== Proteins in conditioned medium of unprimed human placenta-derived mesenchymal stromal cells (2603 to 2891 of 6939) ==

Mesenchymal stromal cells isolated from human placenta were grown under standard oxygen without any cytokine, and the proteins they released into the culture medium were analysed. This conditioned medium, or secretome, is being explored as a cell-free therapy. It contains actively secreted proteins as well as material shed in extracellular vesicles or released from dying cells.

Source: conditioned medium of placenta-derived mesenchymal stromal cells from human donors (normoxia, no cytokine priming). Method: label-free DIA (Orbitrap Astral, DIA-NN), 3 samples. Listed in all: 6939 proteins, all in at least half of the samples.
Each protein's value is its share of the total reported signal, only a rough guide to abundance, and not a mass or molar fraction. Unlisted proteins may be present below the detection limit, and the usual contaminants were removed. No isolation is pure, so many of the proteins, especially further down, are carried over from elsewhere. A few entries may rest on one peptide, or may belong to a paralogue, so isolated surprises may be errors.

gene	protein name	abundance (ppm)	detected in	annotated in
TRIM16	Tripartite motif-containing protein 16	18	3/3	cytoplasm
MTCH1	Mitochondrial carrier homolog 1	18	3/3	mitochondrion
DHX16	Pre-mRNA-splicing factor ATP-dependent RNA helicase DHX16	18	3/3	nucleus and nucleoplasm
ATXN2L	Ataxin-2-like protein	18	3/3	membrane and cytoplasm
CHMP4B	Charged multivesicular body protein 4b	18	3/3	cytoplasm and cytosol
NIPSNAP3A	Protein NipSnap homolog 3A	18	3/3	cytoplasm and cytosol
HBS1L	HBS1-like protein	18	3/3	cytoplasm
ERBIN	Erbin	18	3/3	cell junction and hemidesmosome
MLEC	Malectin	18	3/3	endoplasmic reticulum
DCTN4	Dynactin subunit 4	18	3/3	cytoplasm and cytoskeleton
NDUFS8	NADH dehydrogenase [ubiquinone] iron-sulfur protein 8, mitochondrial	18	3/3	mitochondrion
SLC52A2	Solute carrier family 52, riboflavin transporter, member 2	18	3/3	cell membrane
PPP2R5C	Serine/threonine-protein phosphatase 2A 56 kDa regulatory subunit gamma isoform	17	3/3	nucleus and chromosome
BID	BH3-interacting domain death agonist	17	3/3	cytoplasm and mitochondrion
NAGA	Alpha-N-acetylgalactosaminidase	17	3/3	lysosome
NIBAN1	Protein Niban 1	17	3/3	cytoplasm and membrane
FAM20C	Extracellular serine/threonine protein kinase FAM20C	17	3/3	Golgi and secreted
STXBP5	Syntaxin-binding protein 5	17	3/3	cytoplasm and cell membrane
RBM4	RNA-binding protein 4	17	3/3	nucleus and nucleolus
PDCD4	Programmed cell death protein 4	17	3/3	nucleus and cytoplasm
LIMS1	LIM and senescent cell antigen-like-containing domain protein 1	17	3/3	cell junction and focal adhesion
YTHDF2	YTH domain-containing family protein 2	17	3/3	cytoplasm and cytosol
DPP7	Dipeptidyl peptidase 2	17	3/3	lysosome and cytoplasmic vesicle
LZIC	Protein LZIC	17	3/3	
NDUFS2	NADH dehydrogenase [ubiquinone] iron-sulfur protein 2, mitochondrial	17	3/3	mitochondrion
CUL3	Cullin-3	17	3/3	nucleus and Golgi
ITGB3	Integrin beta-3	17	3/3	cell membrane and cell projection
PPP6C	Serine/threonine-protein phosphatase 6 catalytic subunit	17	3/3	mitochondrion and cytoplasm
GGA3	ADP-ribosylation factor-binding protein GGA3	17	3/3	Golgi and endosome membrane
TNFSF13B	Tumor necrosis factor ligand superfamily member 13B	17	3/3	cell membrane and secreted
TOMM20	Mitochondrial import receptor subunit TOM20 homolog	17	3/3	mitochondrion
MEA1	Male-enhanced antigen 1	17	3/3	
ARHGEF7	Rho guanine nucleotide exchange factor 7	17	3/3	cell junction and focal adhesion
ABCF2	ATP-binding cassette sub-family F member 2	17	3/3	
DNAJC13	DnaJ homolog subfamily C member 13	17	3/3	early endosome and early endosome membrane
CTH	Cystathionine gamma-lyase	17	3/3	cytoplasm
LAMTOR5	Ragulator complex protein LAMTOR5	17	3/3	lysosome and cytoplasm
ANXA10	Annexin A10	17	3/3	
GNG5	Guanine nucleotide-binding protein G(I)/G(S)/G(O) subunit gamma-5	17	3/3	cell membrane
CDC34	Ubiquitin-conjugating enzyme E2 R1	17	3/3	cytoplasm and nucleus
NT5C	5'(3')-deoxyribonucleotidase, cytosolic type	17	3/3	cytoplasm
RRM2B	Ribonucleoside-diphosphate reductase subunit M2 B	17	3/3	cytoplasm and nucleus
AACS	Acetoacetyl-CoA synthetase	17	3/3	cytoplasm and cytosol
ANTXR2	Anthrax toxin receptor 2	17	3/3	cell membrane and endoplasmic reticulum
SEC62	Translocation protein SEC62	17	3/3	endoplasmic reticulum
ACAA1	3-ketoacyl-CoA thiolase, peroxisomal	17	3/3	peroxisome
DAD1	Dolichyl-diphosphooligosaccharide--protein glycosyltransferase subunit DAD1	17	3/3	endoplasmic reticulum
AOC3	Amine oxidase [copper-containing] 3	17	3/3	cell membrane
DNPH1	5-hydroxymethyl-dUMP N-hydrolase	17	3/3	cytoplasm and nucleus
TNS3	Tensin-3	17	3/3	cell junction and focal adhesion
DFFA	DNA fragmentation factor subunit alpha	17	3/3	cytoplasm
MAGOH	Protein mago nashi homolog	17	3/3	nucleus and cytoplasm
STT3B	Dolichyl-diphosphooligosaccharide--protein glycosyltransferase subunit STT3B	17	3/3	endoplasmic reticulum
CD82	CD82 antigen	17	3/3	cell membrane and cytoplasmic vesicle
TGFBR3	Transforming growth factor beta receptor type 3	17	3/3	cell membrane and secreted
SNRPA1	U2 small nuclear ribonucleoprotein A'	17	3/3	nucleus
MSRA	Mitochondrial peptide methionine sulfoxide reductase	17	3/3	mitochondrion and cytoplasm
CNOT7	CCR4-NOT transcription complex subunit 7	17	3/3	nucleus and cytoplasm
CDC42BPA	Serine/threonine-protein kinase MRCK alpha	17	3/3	cytoplasm and cell projection
URM1	Ubiquitin-related modifier 1	17	3/3	cytoplasm
DPCD	Protein DPCD	17	3/3	
PDCL3	Phosducin-like protein 3	17	3/3	cytoplasm and perinuclear region
CCM2	Cerebral cavernous malformations 2 protein	17	3/3	cytoplasm
ACAP2	Arf-GAP with coiled-coil, ANK repeat and PH domain-containing protein 2	17	3/3	cell membrane and endosome membrane
OVCA2	Esterase OVCA2	17	3/3	
EPHA4	Ephrin type-A receptor 4	17	3/3	cell membrane and cell projection
CDC73	Parafibromin	17	3/3	nucleus
MAN2B2	Epididymis-specific alpha-mannosidase	17	3/3	secreted
PLXNA1	Plexin-A1	17	3/3	cell membrane
CLDND1	Claudin domain-containing protein 1	17	3/3	cell junction and tight junction
PBXIP1	Pre-B-cell leukemia transcription factor-interacting protein 1	17	3/3	cytoplasm and cytoskeleton
GJA1	Gap junction alpha-1 protein	17	3/3	cell membrane and cell junction
TNPO3	Transportin-3	17	3/3	nucleus and cytoplasm
NF2	Merlin	17	3/3	cell projection and filopodium membrane
HEBP1	Heme-binding protein 1	17	3/3	cytoplasm
EMG1	Ribosomal RNA small subunit methyltransferase NEP1	17	3/3	nucleus and nucleolus
ELMOD2	ELMO domain-containing protein 2	17	3/3	
NLE1	Notchless protein homolog 1	16	3/3	nucleus and nucleolus
ADAM15	Disintegrin and metalloproteinase domain-containing protein 15	16	3/3	endomembrane system and cell junction
ABTB3	Ankyrin repeat- and BTB/POZ domain-containing protein 3	16	3/3	membrane
RBP1	Retinol-binding protein 1	16	3/3	cytoplasm and lipid droplet
RABGGTB	Geranylgeranyl transferase type-2 subunit beta	16	3/3	
P4HA3	Prolyl 4-hydroxylase subunit alpha-3	16	3/3	endoplasmic reticulum
TRIP13	Pachytene checkpoint protein 2 homolog	16	3/3	
TMX4	Thioredoxin-related transmembrane protein 4	16	3/3	nucleus and endoplasmic reticulum
TIMM50	Mitochondrial import inner membrane translocase subunit TIM50	16	3/3	mitochondrion and nucleus
H1-3	Histone H1.3	16	3/3	nucleus and chromosome
RSL1D1	Ribosomal L1 domain-containing protein 1	16	3/3	nucleus and nucleolus
AGPS	Alkyldihydroxyacetonephosphate synthase, peroxisomal	16	3/3	peroxisome
SLC5A3	Sodium/myo-inositol cotransporter	16	3/3	apical cell membrane and basolateral cell membrane
SYNE1	Nesprin-1	16	3/3	nucleus and cytoplasm
CYB5R2	NADH-cytochrome b5 reductase 2	16	3/3	
RAB8B	Ras-related protein Rab-8B	16	3/3	cell membrane and cytoplasmic vesicle
REEP5	Receptor expression-enhancing protein 5	16	3/3	endoplasmic reticulum and sarcoplasmic reticulum membrane
BRIX1	Ribosome biogenesis protein BRX1 homolog	16	3/3	nucleus and nucleolus
SPP2	Secreted phosphoprotein 24	16	3/3	secreted
DHX36	ATP-dependent DNA/RNA helicase DHX36	16	3/3	nucleus and cytoplasm
STX8	Syntaxin-8	16	3/3	membrane
MOGS	Mannosyl-oligosaccharide glucosidase	16	3/3	endoplasmic reticulum
MPST	3-mercaptopyruvate sulfurtransferase	16	3/3	cytoplasm and mitochondrion
DARS2	Aspartate--tRNA ligase, mitochondrial	16	3/3	mitochondrion
ENOSF1	Mitochondrial enolase superfamily member 1	16	3/3	mitochondrion
MRPL39	Large ribosomal subunit protein mL39	16	3/3	mitochondrion
LBR	Delta(14)-sterol reductase LBR	16	3/3	nucleus and endoplasmic reticulum
MCCC2	Methylcrotonoyl-CoA carboxylase beta chain, mitochondrial	16	3/3	mitochondrion
HACD3	Very-long-chain (3R)-3-hydroxyacyl-CoA dehydratase 3	16	3/3	endoplasmic reticulum
OSBPL3	Oxysterol-binding protein-related protein 3	16	3/3	endoplasmic reticulum and cytoplasm
PLIN2	Perilipin-2	16	2/3	membrane and lipid droplet
DNAAF5	Dynein axonemal assembly factor 5	16	3/3	cytoplasm and dynein axonemal particle
TRMT5	tRNA (guanine(37)-N(1))-methyltransferase	16	2/3	mitochondrion and nucleus
HMBS	Porphobilinogen deaminase	16	3/3	cytoplasm and cytosol
ACOT13	Acyl-coenzyme A thioesterase 13	16	3/3	cytoplasm and cytosol
EXOC1	Exocyst complex component 1	16	3/3	midbody and midbody ring
CLIP2	CAP-Gly domain-containing linker protein 2	16	3/3	cytoplasm and cytoskeleton
PCYT1A	Choline-phosphate cytidylyltransferase A	16	3/3	cytoplasm and cytosol
AMY1B/AMY1C/AMY1A	Alpha-amylase 1B	16	3/3	secreted
SMC2	Structural maintenance of chromosomes protein 2	16	3/3	nucleus and cytoplasm
FUBP3	Far upstream element-binding protein 3	16	3/3	nucleus
ABCF3	ATP-binding cassette sub-family F member 3	16	3/3	
PMM2	Phosphomannomutase 2	16	3/3	cytoplasm
PDE12	2',5'-phosphodiesterase 12	16	3/3	mitochondrion
CDC5L	Cell division cycle 5-like protein	16	3/3	nucleus and cytoplasm
CCDC124	Coiled-coil domain-containing protein 124	16	3/3	cytoplasm and cytoskeleton
SNX2	Sorting nexin-2	16	3/3	early endosome membrane and cell projection
CDK6	Cyclin-dependent kinase 6	16	3/3	cytoplasm and nucleus
ITIH5	Inter-alpha-trypsin inhibitor heavy chain H5	16	2/3	secreted
CPSF7	Cleavage and polyadenylation specificity factor subunit 7	16	3/3	nucleus and cytoplasm
EPHB2	Ephrin type-B receptor 2	16	3/3	cell membrane and cell projection
CLINT1	Clathrin interactor 1	16	3/3	cytoplasm and perinuclear region
FNBP1	Formin-binding protein 1	16	3/3	cytoplasm and cytoskeleton
PPP4R1	Serine/threonine-protein phosphatase 4 regulatory subunit 1	16	3/3	
PTRH2	Peptidyl-tRNA hydrolase 2, mitochondrial	16	3/3	mitochondrion
AFG2A	ATPase family gene 2 protein homolog A	16	3/3	cytoplasm and mitochondrion
LCAT	Phosphatidylcholine-sterol acyltransferase	16	2/3	secreted
CCL15	C-C motif chemokine 15	16	3/3	secreted
ALG13	UDP-N-acetylglucosamine transferase subunit ALG13	16	3/3	endoplasmic reticulum
NMD3	60S ribosomal export protein NMD3	16	3/3	cytoplasm and nucleus
PEF1	Peflin	16	3/3	cytoplasm and endoplasmic reticulum
PRPF6	Pre-mRNA-processing factor 6	16	3/3	nucleus and nucleoplasm
BCL2L13	Bcl-2-like protein 13	16	3/3	mitochondrion and nucleus
RAB5B	Ras-related protein Rab-5B	16	3/3	cell membrane and early endosome membrane
EXOSC3	Exosome complex component RRP40	16	3/3	cytoplasm and nucleus
SKIC3	Superkiller complex protein 3	16	3/3	cytoplasm and nucleus
GXYLT1	Glucoside xylosyltransferase 1	16	3/3	membrane
DNAJA2	DnaJ homolog subfamily A member 2	15	3/3	membrane
MMP19	Matrix metalloproteinase-19	15	3/3	secreted and extracellular space
CHGB	Secretogranin-1	15	2/3	secreted
VPS4A	Vacuolar protein sorting-associated protein 4A	15	3/3	late endosome membrane and midbody
APPL1	DCC-interacting protein 13-alpha	15	3/3	early endosome membrane and nucleus
SMARCE1	SWI/SNF-related matrix-associated actin-dependent regulator of chromatin subfamily E member 1	15	3/3	nucleus
RGS10	Regulator of G-protein signaling 10	15	3/3	cytoplasm and cytosol
CYFIP2	Cytoplasmic FMR1-interacting protein 2	15	3/3	cytoplasm and nucleus
VPS13C	Intermembrane lipid transfer protein VPS13C	15	3/3	mitochondrion and lipid droplet
B3GNT2	N-acetyllactosaminide beta-1,3-N-acetylglucosaminyltransferase 2	15	3/3	Golgi
ADIRF	Adipogenesis regulatory factor	15	3/3	nucleus
AGL	Glycogen debranching enzyme	15	3/3	cytoplasm
LACTB2	Endoribonuclease LACTB2	15	3/3	mitochondrion
IMPA2	Inositol monophosphatase 2	15	3/3	cytoplasm
DST	Dystonin	15	3/3	cytoplasm and cytoskeleton
GBP2	Guanylate-binding protein 2	15	3/3	cytoplasmic vesicle membrane and Golgi
WDR43	WD repeat-containing protein 43	15	3/3	nucleus and nucleolus
UBE2G1	Ubiquitin-conjugating enzyme E2 G1	15	3/3	
RRP15	RRP15-like protein	15	3/3	
ELMO2	Engulfment and cell motility protein 2	15	3/3	cytoplasm and cytosol
SYNJ2	Synaptojanin-2	15	3/3	cytoplasm and cell membrane
PDXDC1	Pyridoxal-dependent decarboxylase domain-containing protein 1	15	3/3	
PRKG1	cGMP-dependent protein kinase 1	15	3/3	cytoplasm
DHX57	Putative ATP-dependent RNA helicase DHX57	15	3/3	
PIR	Pirin	15	3/3	nucleus and cytoplasm
WASL	Actin nucleation-promoting factor WASL	15	3/3	cytoplasm and cytoskeleton
NRG1	Pro-neuregulin-1, membrane-bound isoform	15	3/3	cell membrane and secreted
DOCK1	Dedicator of cytokinesis protein 1	15	3/3	cytoplasm and membrane
UCHL5	Ubiquitin carboxyl-terminal hydrolase isozyme L5	15	3/3	cytoplasm and nucleus
VPS18	Vacuolar protein sorting-associated protein 18 homolog	15	3/3	late endosome membrane and lysosome
GNG2	Guanine nucleotide-binding protein G(I)/G(S)/G(O) subunit gamma-2	15	3/3	cell membrane
STAG1	Cohesin subunit SA-1	15	3/3	nucleus and chromosome
TPRKB	EKC/KEOPS complex subunit TPRKB	15	3/3	cytoplasm and cytosol
EHBP1L1	EH domain-binding protein 1-like protein 1	15	3/3	endosome
STAMBP	STAM-binding protein	15	3/3	nucleus and membrane
ABHD14A	Protein ABHD14A	15	3/3	cytoplasm and membrane
CPSF3	Cleavage and polyadenylation specificity factor subunit 3	15	3/3	nucleus
FDX1	Adrenodoxin, mitochondrial	15	3/3	mitochondrion
PSMG3	Proteasome assembly chaperone 3	15	3/3	
AKT1S1	Proline-rich AKT1 substrate 1	15	3/3	cytoplasm and cytosol
CEP44	Centrosomal protein of 44 kDa	15	3/3	cytoplasm and cytoskeleton
SACM1L	Phosphatidylinositol-3-phosphatase SAC1	15	3/3	endoplasmic reticulum and Golgi
UMPS	Uridine 5'-monophosphate synthase	15	3/3	
PPP2CA	Serine/threonine-protein phosphatase 2A catalytic subunit alpha isoform	15	3/3	cytoplasm and nucleus
PCYT2	Ethanolamine-phosphate cytidylyltransferase	15	3/3	
BCAR1	Breast cancer anti-estrogen resistance protein 1	15	3/3	cell junction and focal adhesion
EXOSC4	Exosome complex component RRP41	15	3/3	cytoplasm and nucleus
DHRS7	Dehydrogenase/reductase SDR family member 7	15	3/3	endoplasmic reticulum
CNOT3	CCR4-NOT transcription complex subunit 3	15	3/3	cytoplasm and nucleus
MIA3	Transport and Golgi organization protein 1 homolog	15	3/3	endoplasmic reticulum
MX1	Interferon-induced GTP-binding protein Mx1	15	3/3	cytoplasm and endoplasmic reticulum
CCDC6	Coiled-coil domain-containing protein 6	15	3/3	cytoplasm and cytoskeleton
RAB27B	Ras-related protein Rab-27B	15	3/3	membrane and late endosome
MYADM	Myeloid-associated differentiation marker	15	3/3	membrane
AARSD1	Alanyl-tRNA editing protein Aarsd1	15	3/3	cytoplasm
FZD7	Frizzled-7	15	3/3	cell membrane and endosome membrane
GGT5	Glutathione hydrolase 5 proenzyme	14	3/3	membrane
SYT1	Synaptotagmin-1	14	3/3	cytoplasmic vesicle and secretory vesicle membrane
NUMB	Protein numb homolog	14	3/3	cell membrane and endosome membrane
NHERF2	Na(+)/H(+) exchange regulatory cofactor NHE-RF2	14	3/3	endomembrane system and nucleus
RANBP9	Ran-binding protein 9	14	3/3	cytoplasm and nucleus
NXN	Nucleoredoxin	14	3/3	cytoplasm and cytosol
STRN	Striatin	14	3/3	cytoplasm and membrane
PPM1B	Protein phosphatase 1B	14	3/3	cytoplasm and cytosol
DAPK3	Death-associated protein kinase 3	14	3/3	nucleus and pml body
ARSB	Arylsulfatase B	14	3/3	lysosome and cell surface
RPRD1B	Regulation of nuclear pre-mRNA domain-containing protein 1B	14	3/3	nucleus
SAA4	Serum amyloid A-4 protein	14	3/3	secreted
PRKAR1B	cAMP-dependent protein kinase type I-beta regulatory subunit	14	2/3	cell membrane
SAFB	Scaffold attachment factor B1	14	3/3	nucleus
PALM2AKAP2	PALM2-AKAP2 fusion protein	14	3/3	apical cell membrane
VPS26B	Vacuolar protein sorting-associated protein 26B	14	3/3	cytoplasm and membrane
TBCC	Tubulin-specific chaperone C	14	3/3	cytoplasm
DNAJC11	DnaJ homolog subfamily C member 11	14	3/3	mitochondrion
POLR2C	DNA-directed RNA polymerase II subunit RPB3	14	3/3	nucleus
DCPS	m7GpppX diphosphatase	14	3/3	cytoplasm and nucleus
RPA1	Replication protein A 70 kDa DNA-binding subunit	14	3/3	nucleus and pml body
PTPN23	Tyrosine-protein phosphatase non-receptor type 23	14	3/3	nucleus and cytoplasm
PRKAB1	5'-AMP-activated protein kinase subunit beta-1	14	3/3	
SKIC2	Superkiller complex protein 2	14	3/3	nucleus and cytoplasm
CRIP1	Cysteine-rich protein 1	14	3/3	
BMP2	Bone morphogenetic protein 2	14	2/3	secreted
NUP155	Nuclear pore complex protein Nup155	14	3/3	nucleus and nuclear pore complex
GFM1	Elongation factor G, mitochondrial	14	3/3	mitochondrion
ATP6V1E1	V-type proton ATPase subunit E 1	14	3/3	apical cell membrane and cytoplasmic vesicle
CYB5R1	NADH-cytochrome b5 reductase 1	14	3/3	membrane
PRPF40A	Pre-mRNA-processing factor 40 homolog A	14	3/3	nucleus
ATP6V1F	V-type proton ATPase subunit F	14	3/3	cytoplasmic vesicle and secretory vesicle
TBC1D23	TBC1 domain family member 23	14	3/3	Golgi and cytoplasmic vesicle
ARFGEF2	Brefeldin A-inhibited guanine nucleotide-exchange protein 2	14	3/3	cytoplasm and membrane
SMARCA5	SWI/SNF-related matrix-associated actin-dependent regulator of chromatin subfamily A member 5	14	3/3	nucleus and chromosome
PAPSS1	Bifunctional 3'-phosphoadenosine 5'-phosphosulfate synthase 1	14	3/3	
NUDCD3	NudC domain-containing protein 3	14	3/3	
CDK5	Cyclin-dependent kinase 5	14	3/3	cytoplasm and nucleus
KIF3B	Kinesin-like protein KIF3B	14	3/3	cytoplasm and cytoskeleton
PIP5K1A	Phosphatidylinositol 4-phosphate 5-kinase type-1 alpha	14	3/3	cell membrane and cytoplasm
TOR1A	Torsin-1A	14	3/3	endoplasmic reticulum and nucleus
LMO7	LIM domain only protein 7	14	3/3	
TTYH3	Protein tweety homolog 3	14	3/3	cell membrane
RNF123	E3 ubiquitin-protein ligase RNF123	14	3/3	cytoplasm
EXOSC7	Exosome complex component RRP42	14	3/3	nucleus and nucleolus
DNAJC5	DnaJ homolog subfamily C member 5	14	3/3	cytoplasm and cytosol
HYI	Putative hydroxypyruvate isomerase	14	3/3	
KANK2	KN motif and ankyrin repeat domain-containing protein 2	14	3/3	cytoplasm and mitochondrion
TRAPPC13	Trafficking protein particle complex subunit 13	14	3/3	
CPD	Carboxypeptidase D	14	3/3	cell membrane
PMPCB	Mitochondrial-processing peptidase subunit beta	14	3/3	mitochondrion
RPS29	Small ribosomal subunit protein uS14	14	3/3	cytoplasm and cytosol
TNFAIP3	Tumor necrosis factor alpha-induced protein 3	14	3/3	cytoplasm and nucleus
DENND10	DENN domain-containing protein 10	14	3/3	late endosome
CCNY	Cyclin-Y	14	3/3	cell membrane and nucleus
MYD88	Myeloid differentiation primary response protein MyD88	14	3/3	cytoplasm and nucleus
ATP1B1	Sodium/potassium-transporting ATPase subunit beta-1	14	3/3	cell membrane and apical cell membrane
PRSS12	Neurotrypsin	14	3/3	secreted
CMTR2	Cap-specific mRNA (nucleoside-2'-O-)-methyltransferase 2	14	3/3	nucleus and cytoplasm
SH3PXD2B	SH3 and PX domain-containing protein 2B	14	3/3	cytoplasm and cell projection
DERA	Deoxyribose-phosphate aldolase	14	3/3	cytoplasm and cytoplasmic granule
NDUFB4	NADH dehydrogenase [ubiquinone] 1 beta subcomplex subunit 4	14	3/3	mitochondrion
PDLIM3	PDZ and LIM domain protein 3	14	3/3	cytoplasm and myofibril
MICA	MHC class I polypeptide-related sequence A	14	3/3	cell membrane and cytoplasm
RECK	Reversion-inducing cysteine-rich protein with Kazal motifs	14	3/3	cell membrane
ANKRD17	Ankyrin repeat domain-containing protein 17	14	3/3	cytoplasm and nucleus
CNPY3	Protein canopy homolog 3	14	3/3	endoplasmic reticulum
FAM234A	Protein FAM234A	14	3/3	membrane
CPE	Carboxypeptidase E	14	3/3	cytoplasmic vesicle and secretory vesicle
NDUFA10	NADH dehydrogenase [ubiquinone] 1 alpha subcomplex subunit 10, mitochondrial	14	3/3	mitochondrion
EMC7	Endoplasmic reticulum membrane protein complex subunit 7	14	3/3	endoplasmic reticulum
LTBP4	Latent-transforming growth factor beta-binding protein 4	14	3/3	secreted and extracellular space
OGA	Protein O-GlcNAcase	14	3/3	nucleus and cytoplasm
NRBF2	Nuclear receptor-binding factor 2	14	3/3	nucleus and cytoplasm
DIABLO	Diablo IAP-binding mitochondrial protein	14	3/3	mitochondrion and cytoplasm
EFNA5	Ephrin-A5	14	3/3	cell membrane and membrane
PTGES2	Prostaglandin E synthase 2	14	3/3	Golgi and cytoplasm
DCUN1D3	DCN1-like protein 3	14	3/3	cell membrane and cytoplasm
RBM25	RNA-binding protein 25	14	3/3	nucleus and cytoplasm
AAMDC	Mth938 domain-containing protein	14	3/3	cytoplasm
TOMM6	Mitochondrial import receptor subunit TOM6 homolog	14	3/3	mitochondrion
POGLUT1	Protein O-glucosyltransferase 1	14	3/3	endoplasmic reticulum
DIP2B	Disco-interacting protein 2 homolog B	14	3/3	cell projection and dendrite
ZBTB8OS	Protein archease	13	3/3	
EXOC4	Exocyst complex component 4	13	3/3	midbody and midbody ring
CAPN5	Calpain-5	13	3/3	
SLC39A6	Zinc transporter ZIP6	13	3/3	cell membrane and cell projection
NDUFA6	NADH dehydrogenase [ubiquinone] 1 alpha subcomplex subunit 6	13	3/3	mitochondrion
ARIH1	E3 ubiquitin-protein ligase ARIH1	13	3/3	cytoplasm and nucleus